Methanococcus maripaludis A-type ATP synthase subunit B (atpB) [Q6LYE6]

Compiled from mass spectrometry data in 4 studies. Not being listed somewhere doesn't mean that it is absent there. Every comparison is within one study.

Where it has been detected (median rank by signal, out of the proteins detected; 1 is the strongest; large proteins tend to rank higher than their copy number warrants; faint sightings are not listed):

* cultured cells [#15 of 710 (4 studies, 9 to 52)]
* cultured cells (Methanococcus maripaludis with Desulfovibrio vulgaris) [#280 of 3000 (1 study)]

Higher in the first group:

* HR2 coculture sample 300 vs ancestral coculture, in syntrophic coculture of Methanococcus maripaludis and Desulfovibrio vulgaris: 2.2× (n=5)
* HR2 coculture sample 1000 vs ancestral coculture, in syntrophic coculture of Methanococcus maripaludis and Desulfovibrio vulgaris: 1.9× (n=5)